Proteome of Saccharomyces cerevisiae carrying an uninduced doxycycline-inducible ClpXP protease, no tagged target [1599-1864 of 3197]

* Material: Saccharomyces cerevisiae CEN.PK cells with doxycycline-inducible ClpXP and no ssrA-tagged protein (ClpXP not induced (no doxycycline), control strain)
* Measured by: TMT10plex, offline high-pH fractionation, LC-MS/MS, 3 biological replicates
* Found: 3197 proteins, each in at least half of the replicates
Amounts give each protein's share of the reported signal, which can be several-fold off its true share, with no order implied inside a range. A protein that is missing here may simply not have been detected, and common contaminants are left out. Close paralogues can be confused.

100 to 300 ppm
* ABZ1 – Aminodeoxychorismate synthase
* APM1 – AP-1 complex subunit mu-1-I
* ARP3 – Actin-related protein 3
* BCH2 – Protein BCH2
* BMT5 – 25S rRNA (uridine(2634)-N(3))-methyltransferase
* BPT1 – Bile pigment transporter 1
* BUD21 – U3 small nucleolar RNA-associated protein 16
* CAB2 – Phosphopantothenate--cysteine ligase CAB2
* CAB5 – Dephospho-CoA kinase CAB5
* CDC24 – Cell division control protein 24
* CRH1 – Congo red hypersensitive protein 1
* CTK1 – CTD kinase subunit alpha
* CTK2 – CTD kinase subunit beta
* DUR1,2 – Urea amidolyase
* DYN1 – Dynein heavy chain, cytoplasmic
* ETR1 – Enoyl-[acyl-carrier-protein] reductase, mitochondrial
* FUI1 – Uridine permease
* GCD14 – tRNA (adenine(58)-N(1))-methyltransferase catalytic subunit TRM61
* GDA1 – Guanosine-diphosphatase
* GPI15 – Phosphatidylinositol N-acetylglucosaminyltransferase subunit GPI15
* GTS1 – Protein GTS1
* HAT1 – Histone acetyltransferase type B catalytic subunit
* HBS1 – Elongation factor 1 alpha-like protein
* HCS1 – DNA polymerase alpha-associated DNA helicase A
* HEH2 – Inner nuclear membrane protein HEH2
* HEM15 – Ferrochelatase, mitochondrial
* HIP1 – Histidine permease
* HSE1 – Class E vacuolar protein-sorting machinery protein HSE1
* IRA1 – Inhibitory regulator protein IRA1
* JLP2 – Protein JLP2
* KGD2 – Dihydrolipoyllysine-residue succinyltransferase component of 2-oxoglutarate dehydrogenase complex, mitochondrial
* KRE6 – Beta-glucan synthesis-associated protein KRE6
* LAM6 – Membrane-anchored lipid-binding protein LAM6
* LOS1 – Exportin-T
* MCM10 – Minichromosome maintenance protein 10
* MCM5 – Minichromosome maintenance protein 5
* MOT1 – TATA-binding protein-associated factor MOT1
* MPD1 – Protein disulfide-isomerase MPD1
* MPS3 – Spindle pole body assembly component MPS3
* MRP20 – Large ribosomal subunit protein uL23m
* MRPL11 – Large ribosomal subunit protein uL10m
* MRPL36 – Large ribosomal subunit protein bL31m
* MRPL50 – Large ribosomal subunit protein bL9m
* MRPL6 – Large ribosomal subunit protein uL6m
* NBA1 – Protein NBA1
* NGL1 – RNA exonuclease NGL1
* NMA1 – Nicotinamide/nicotinic acid mononucleotide adenylyltransferase 1
* NOP10 – H/ACA ribonucleoprotein complex subunit NOP10
* NUP1 – Nucleoporin NUP1
* OSH3 – Oxysterol-binding protein homolog 3
* PER1 – Protein PER1
* PER33 – Pore and endoplasmic reticulum protein of 33 kDa
* PEX30 – Peroxisomal membrane protein PEX30
* PGC1 – Phosphatidylglycerol phospholipase C
* PHA2 – Probable prephenate dehydratase
* PHO2 – Regulatory protein PHO2
* PIC2 – Mitochondrial phosphate carrier protein 2
* PNT1 – Pentamidine resistance factor, mitochondrial
* PRC1 – Carboxypeptidase Y
* RAD59 – DNA repair protein RAD59
* RCF1 – Respiratory supercomplex factor 1, mitochondrial
* RCM1 – 25S rRNA (cytosine(2278)-C(5))-methyltransferase
* REG1 – Resistance to glucose repression protein 1
* RNT1 – Ribonuclease 3
* RPP1 – Ribonuclease P/MRP protein subunit RPP1
* RSC2 – Chromatin structure-remodeling complex subunit RSC2
* RSC3 – Chromatin structure-remodeling complex protein RSC3
* SAC7 – GTPase-activating protein SAC7
* SAM37 – Sorting assembly machinery 37 kDa subunit
* SCO1 – Protein SCO1, mitochondrial
* SDH1 – Succinate dehydrogenase [ubiquinone] flavoprotein subunit, mitochondrial
* SDS22 – Protein phosphatase 1 regulatory subunit SDS22
* SGN1 – RNA-binding protein SGN1
* SLK19 – Kinetochore protein SLK19
* SMC5 – Structural maintenance of chromosomes protein 5
* SNF7 – Vacuolar-sorting protein SNF7
* SNU114 – Pre-mRNA-splicing factor SNU114
* SPO14 – Phospholipase D1
* SPP41 – Protein SPP41
* SSL2 – General transcription and DNA repair factor IIH helicase/translocase subunit XPB/SSL2
* SSO1 – Protein SSO1
* STE23 – A-factor-processing enzyme
* STV1 – V-type proton ATPase subunit a, Golgi isoform
* SUL1 – Sulfate permease 1
* TAF4 – Transcription initiation factor TFIID subunit 4
* TIF35 – Eukaryotic translation initiation factor 3 subunit G
* TPO5 – Polyamine transporter TPO5
* TRM44 – tRNA (uracil-O(2)-)-methyltransferase
* TRS120 – Trafficking protein particle complex II-specific subunit 120
* TRS130 – Trafficking protein particle complex II-specific subunit 130
* TSR3 – 18S rRNA aminocarboxypropyltransferase
* UTP30 – Ribosome biogenesis protein UTP30
* VAC14 – Vacuole morphology and inheritance protein 14
* VCX1 – Vacuolar calcium ion transporter
* VPS35 – Vacuolar protein sorting-associated protein 35
* YAP1802 – Clathrin coat assembly protein AP180B
* YBR053C – Uncharacterized protein YBR053C
* YDL157C – Uncharacterized protein YDL157C, mitochondrial
* YGR210C – Uncharacterized GTP-binding protein YGR210C
* YMR315W – Uncharacterized protein YMR315W
* YOL107W – Transmembrane protein 115 homolog
* YPQ1 – Vacuolar lysine transporter YPQ1
* YPR098C – Uncharacterized mitochondrial outer membrane protein YPR098C
* YPR1 – Aldehyde reductase YPR1
* YPS1 – Aspartic proteinase 3
* YSC83 – UPF0744 protein YSC83

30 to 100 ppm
* ACK1 – Activator of C kinase protein 1
* AGE2 – ADP-ribosylation factor GTPase-activating protein effector protein 2
* AIM6 – Altered inheritance of mitochondria protein 6
* ALG1 – Chitobiosyldiphosphodolichol beta-mannosyltransferase
* ALY2 – Arrestin-related trafficking adapter 3
* ANP1 – Mannan polymerase II complex ANP1 subunit
* AOS1 – DNA damage tolerance protein RHC31
* APD1 – Actin patches distal protein 1
* APS1 – AP-1 complex subunit sigma-1
* ARC18 – Actin-related protein 2/3 complex subunit 3
* ARC19 – Actin-related protein 2/3 complex subunit 4
* ASK10 – Activator of SKN7 protein 10
* AST1 – Protein AST1
* ATP10 – Mitochondrial ATPase complex subunit ATP10
* BCH1 – Protein BCH1
* BEM1 – Bud emergence protein 1
* BNA4 – Kynurenine 3-monooxygenase
* BRN1 – Condensin complex subunit 2
* BUD7 – Bud site selection protein 7
* BUL1 – Ubiquitin ligase-binding protein BUL1
* CAF40 – Protein CAF40
* CHS2 – Chitin synthase 2
* CIT2 – Citrate synthase, peroxisomal
* CMC2 – COX assembly mitochondrial protein 2
* CMK1 – Calcium/calmodulin-dependent protein kinase I
* COG8 – Conserved oligomeric Golgi complex subunit 8
* COX6 – Cytochrome c oxidase subunit 6, mitochondrial
* CTF4 – DNA polymerase alpha-binding protein
* CTR86 – Ataxin-10 homolog
* CUZ1 – CDC48-associated ubiquitin-like/zinc finger protein 1
* CWC22 – Pre-mRNA-splicing factor CWC22
* CWH41 – Mannosyl-oligosaccharide glucosidase
* DAM1 – DASH complex subunit DAM1
* DBP8 – ATP-dependent RNA helicase DBP8
* DDI1 – DNA damage-inducible protein 1
* ECM21 – Protein ECM21
* EDE1 – EH domain-containing and endocytosis protein 1
* ENT1 – Epsin-1
* ERP2 – Protein ERP2
* EXO84 – Exocyst complex component EXO84
* FAP1 – FKBP12-associated protein 1
* FBP26 – Fructose-2,6-bisphosphatase
* FLC3 – Putative flavin carrier protein 3
* FPK1 – Flippase kinase 1
* FZO1 – Mitofusin FZO1
* GDH2 – NAD-specific glutamate dehydrogenase
* GET2 – Golgi to ER traffic protein 2
* GNP1 – High-affinity glutamine permease
* GTT3 – Glutathione transferase 3
* HDA2 – HDA1 complex subunit 2
* HFA1 – Acetyl-CoA carboxylase, mitochondrial
* HIS3 – Imidazoleglycerol-phosphate dehydratase
* HMT1 – Protein arginine N-methyltransferase 1
* HOF1 – Cytokinesis protein 2
* HPT1 – Hypoxanthine-guanine phosphoribosyltransferase
* HSH155 – U2 snRNP component HSH155
* IDI1 – Isopentenyl-diphosphate delta-isomerase
* IES6 – Chromatin-remodeling complex subunit IES6
* IGO2 – mRNA stability protein IGO2
* IOC3 – ISWI one complex protein 3
* IRR1 – Cohesin subunit SCC3
* ITC1 – Imitation switch two complex protein 1
* JJJ3 – Diphthamide biosynthesis protein 4
* KIN1 – Serine/threonine protein kinase KIN1
* LDH1 – Lipid droplet hydrolase 1
* LPL1 – Lipid droplet phospholipase 1
* LRO1 – Phospholipid:diacylglycerol acyltransferase
* LSC2 – Succinate--CoA ligase [ADP-forming] subunit beta, mitochondrial
* LSM1 – LSM1-LSM7 complex subunit LSM1
* LTE1 – Guanine nucleotide exchange factor LTE1
* LTO1 – Protein LTO1
* MAD1 – Spindle assembly checkpoint component MAD1
* MCD4 – GPI ethanolamine phosphate transferase 1
* MET2 – Homoserine O-acetyltransferase
* MHP1 – MAP-homologous protein 1
* MKS1 – Negative regulator of RAS-cAMP pathway
* MLC1 – Myosin light chain 1
* MRPL23 – Large ribosomal subunit protein uL13m
* MRPL27 – Large ribosomal subunit protein mL41
* MRPS8 – Small ribosomal subunit protein uS8m
* NNF2 – Protein NNF2
* NOC4 – Nucleolar complex protein 4
* NSA1 – Ribosome biogenesis protein NSA1
* NUT1 – Mediator of RNA polymerase II transcription subunit 5
* OPI1 – Transcriptional repressor OPI1
* ORC1 – Origin recognition complex subunit 1
* OSH6 – Oxysterol-binding protein homolog 6
* PAL1 – Protein PAL1
* PAN3 – PAN2-PAN3 deadenylation complex subunit PAN3
* PDE2 – 3',5'-cyclic-nucleotide phosphodiesterase 2
* PDH1 – Probable 2-methylcitrate dehydratase
* PEP5 – E3 ubiquitin-protein ligase PEP5
* PEX1 – Peroxisomal ATPase PEX1
* PGM2 – Phosphoglucomutase 2
* PHO8 – Repressible alkaline phosphatase
* PIH1 – Protein interacting with Hsp90 1
* PKC1 – Protein kinase C-like 1
* POR1 – Non-selective voltage-gated ion channel 1
* PRE1 – Proteasome subunit beta type-4
* PRP24 – U4/U6 snRNA-associated-splicing factor PRP24
* PRS5 – Ribose-phosphate pyrophosphokinase 5
* PTM1 – Membrane protein PTM1
* PUB1 – Nuclear and cytoplasmic polyadenylated RNA-binding protein PUB1
* PUF4 – Pumilio homology domain family member 4
* RBD2 – Rhomboid-type serine protease 2
* RER2 – Dehydrodolichyl diphosphate synthase complex subunit RER2
* RET3 – Coatomer subunit zeta
* RIM20 – pH-response regulator protein palA/RIM20
* RML2 – Large ribosomal subunit protein uL2m
* ROY1 – Non-SCF-type F-box protein ROY1
* RPC25 – DNA-directed RNA polymerase III subunit RPC8
* RPL9A – Large ribosomal subunit protein uL6A
* RPM2 – Ribonuclease P protein component, mitochondrial
* RPS30A – Small ribosomal subunit protein eS30A
* RQC1 – Ribosome quality control complex subunit 1
* RRP6 – Exosome complex exonuclease RRP6
* RSC1 – Chromatin structure-remodeling complex subunit RSC1
* RSC4 – Chromatin structure-remodeling complex subunit RSC4
* RTT106 – Histone chaperone RTT106
* SCT1 – Glycerol-3-phosphate O-acyltransferase 1
* SDH3 – Succinate dehydrogenase [ubiquinone] cytochrome b subunit, mitochondrial
* SEC10 – Exocyst complex component SEC10
* SEC28 – Coatomer subunit epsilon
* SEC3 – Exocyst complex component SEC3
* SEG1 – Eisosome protein SEG1
* SER33 – D-3-phosphoglycerate dehydrogenase 2
* SHE4 – SWI5-dependent HO expression protein 4
* SKN7 – Transcription factor SKN7
* SMY1 – Kinesin-related protein SMY1
* SNL1 – HSP70 co-chaperone SNL1
* SOL2 – 6-phosphogluconolactonase-like protein 2
* SOP4 – Protein SOP4
* SPO7 – Sporulation-specific protein SPO7
* SPT15 – TATA-box-binding protein
* SRP21 – Signal recognition particle subunit SRP21
* STU2 – Protein STU2
* SUB1 – RNA polymerase II transcriptional coactivator SUB1
* SWH1 – Oxysterol-binding protein homolog 1
* SYH1 – SMY2 homolog 2
* TAF1 – Transcription initiation factor TFIID subunit 1
* TIF6 – Eukaryotic translation initiation factor 6
* TIM17 – Mitochondrial import inner membrane translocase subunit TIM17
* TMN3 – Transmembrane 9 superfamily member 3
* TMT1 – Trans-aconitate 3-methyltransferase
* TOA2 – Transcription initiation factor IIA subunit 2
* TPO1 – Polyamine transporter 1
* TPS1 – Alpha,alpha-trehalose-phosphate synthase [UDP-forming] 56 kDa subunit
* VAM7 – Vacuolar morphogenesis protein 7
* VPS29 – Vacuolar protein sorting-associated protein 29
* YBR096W – Probable thioesterase YBR096W
* YCG1 – Condensin complex subunit 3
* YJL133C-A – Uncharacterized protein YJL133C-A
* YJR124C – Uncharacterized membrane protein YJR124C
* YOL057W – Probable dipeptidyl peptidase 3
* YPK9 – Vacuolar cation-transporting ATPase YPK9
* YPP1 – Cargo-transport protein YPP1
* YPR011C – Uncharacterized mitochondrial carrier YPR011C
* YPR089W – Dilute domain-containing protein YPR089W
* YSC84 – Protein YSC84
* ZRC1 – Vacuolar zinc transporter ZRC1